Title: CYN (Cyanate hydratase) in Oryza sativa

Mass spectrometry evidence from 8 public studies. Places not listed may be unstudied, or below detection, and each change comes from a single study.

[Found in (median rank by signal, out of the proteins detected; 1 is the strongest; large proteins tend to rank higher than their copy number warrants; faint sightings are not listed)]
  seed; #950 of 6000 (1 study)
  leaf (Oryza sativa with Magnaporthe oryzae); #640 of 2300 (1 study)
  leaf; #1300 of 6800 (6 studies, 380 to 2300)
  shoot (Oryza sativa with Rhizoctonia solani); #1100 of 4300 (1 study)
  shoot; #1100 of 4300 (1 study)
  seedling; #1300 of 4200 (1 study)

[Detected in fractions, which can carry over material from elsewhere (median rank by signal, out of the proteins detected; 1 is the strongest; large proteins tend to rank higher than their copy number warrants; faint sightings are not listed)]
  shoot, extracellular vesicles; #1000 of 3900 (1 study)

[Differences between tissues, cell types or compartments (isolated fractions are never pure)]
  seed vs leaf [Oryza sativa]: 2x higher (n=3)